TG 16:0_16:0_16:0

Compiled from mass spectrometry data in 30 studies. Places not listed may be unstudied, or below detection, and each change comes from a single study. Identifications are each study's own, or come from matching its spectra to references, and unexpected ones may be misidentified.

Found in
- blood serum (Homo sapiens) | 2 studies
- left ventricle (Homo sapiens) | 2 studies
- heart (Mus musculus) | 2 studies
- liver (Mus musculus) | 2 studies
- lung (Mus musculus) | 2 studies
- right ventricle (Ovis aries) | 2 studies
- 17CM98 cells (Canis lupus familiaris) | 1 study
- Abram cells (Canis lupus familiaris) | 1 study
- Angus cells (Canis lupus familiaris) | 1 study
- Bliley cells (Canis lupus familiaris) | 1 study
- C2 cells (Canis lupus familiaris) | 1 study
- CML10C2 cells (Canis lupus familiaris) | 1 study
- CML6M cells (Canis lupus familiaris) | 1 study
- CMT12 cells (Canis lupus familiaris) | 1 study
- CMT27 cells (Canis lupus familiaris) | 1 study
- CTAC cells (Canis lupus familiaris) | 1 study
- Cindy-HSA cells (Canis lupus familiaris) | 1 study
- D17 cells (Canis lupus familiaris) | 1 study
- DH82 cells (Canis lupus familiaris) | 1 study
- Den-HSA cells (Canis lupus familiaris) | 1 study
- Gracie cells (Canis lupus familiaris) | 1 study
- HMPOS cells (Canis lupus familiaris) | 1 study
- Jones cells (Canis lupus familiaris) | 1 study
- Kinsey cells (Canis lupus familiaris) | 1 study
- McKinley cells (Canis lupus familiaris) | 1 study
- Moresco cells (Canis lupus familiaris) | 1 study
- Nike cells (Canis lupus familiaris) | 1 study
- OS24 cells (Canis lupus familiaris) | 1 study
- OSA8 cells (Canis lupus familiaris) | 1 study
- PARKS cells (Canis lupus familiaris) | 1 study
- SB cells (Canis lupus familiaris) | 1 study
- STSA-1 cells (Canis lupus familiaris) | 1 study
- Tyler1 cells (Canis lupus familiaris) | 1 study
- Tyler2 cells (Canis lupus familiaris) | 1 study
- Yamane cells (Canis lupus familiaris) | 1 study
- skeletal muscle (Danio rerio) | 1 study
- dried blood spots (Homo sapiens) | 1 study
- CD4+ T cells (Homo sapiens) | 1 study
- breast milk (Homo sapiens) | 1 study
- bone (Homo sapiens) | 1 study
- superior frontal grey matter (Homo sapiens) | 1 study
- superior frontal white matter (Homo sapiens) | 1 study
- superior parietal grey matter (Homo sapiens) | 1 study
- superior parietal white matter (Homo sapiens) | 1 study
- A375 cells (Homo sapiens) | 1 study
- MIA PaCa-2 cells (Homo sapiens) | 1 study
- blood plasma (Homo sapiens) | 1 study
- feces (Homo sapiens) | 1 study
- Hep3B cells (Homo sapiens) | 1 study
- adipocyte spheroids (Homo sapiens) | 1 study
- adrenal gland (Mus musculus) | 1 study
- brain (Mus musculus) | 1 study
- brown adipose tissue (Mus musculus) | 1 study
- ear skin (Mus musculus) | 1 study
- eye (Mus musculus) | 1 study
- small intestine (Mus musculus) | 1 study
- testis (Mus musculus) | 1 study
- blood plasma (Mus musculus) | 1 study
- retina (Mus musculus) | 1 study
- lung (Mus musculus with Mycobacterium tuberculosis) | 1 study
- bone marrow myeloid cells (Mus musculus) | 1 study
- pancreatic tumor cancer cells (Mus musculus) | 1 study
- bone marrow-derived macrophages (Mus musculus) | 1 study

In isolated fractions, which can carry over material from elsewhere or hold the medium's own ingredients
- heart, mitochondria (Mus musculus) | 1 study
- blood plasma, lipoprotein fractions (Mus musculus) | 1 study

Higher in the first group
- LPS plus IFNγ vs untreated [bone marrow-derived macrophages from mice]: 6.1x (n=4)
- diabetes vs non-diabetic controls [dried blood spots from older men]: 3.3x (n=5)
- PFOA vs vehicle [liver of male humanized PPARa mice]: 4.5x (n=5)
- newborn (day of birth) vs near-term fetus (gestational day 142) [right ventricle heart tissue of near-term fetal and newborn sheep]: 4.7x (n=7)

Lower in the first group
- whole-body Gclc knockout vs wild type, both tamoxifen-treated [serum of adult mice]: 8.7x (n=4)